Title: Sus scrofa TMEM214 Transmembrane protein 214

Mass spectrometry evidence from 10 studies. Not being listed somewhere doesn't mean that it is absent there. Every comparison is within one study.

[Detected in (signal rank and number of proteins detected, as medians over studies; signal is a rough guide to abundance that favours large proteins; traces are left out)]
- pancreas  rank 540 of 6500 (2 studies, 520 to 570)
- anterior pituitary cells  rank 1100 of 6400 (1 study)
- liver  rank 1400 of 5600 (1 study)
- proximal colon  rank 1200 of 3500 (1 study)
- pancreatic ductal organoids  rank 2100 of 8300 (1 study)
- granulosa cells  rank 1500 of 3700 (2 studies, 910 to 2000)
- pituitary gland  rank 2800 of 6400 (1 study)
- duodenum  rank 2100 of 3500 (1 study)
- ileum  rank 2300 of 3300 (1 study)
- lung  rank 4000 of 6100 (1 study)